Plasmodium falciparum RING-type domain-containing protein (PF3D7_0103300)

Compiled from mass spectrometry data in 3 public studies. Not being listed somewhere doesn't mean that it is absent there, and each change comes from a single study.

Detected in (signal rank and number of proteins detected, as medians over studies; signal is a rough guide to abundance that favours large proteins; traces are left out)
- cultured cells	#1500 of 3800 (2 studies, 850 to 2100)
- gametocytes	#2300 of 4300 (1 study)
- asexual blood stage (Plasmodium falciparum with Homo sapiens)	#2700 of 5900 (1 study)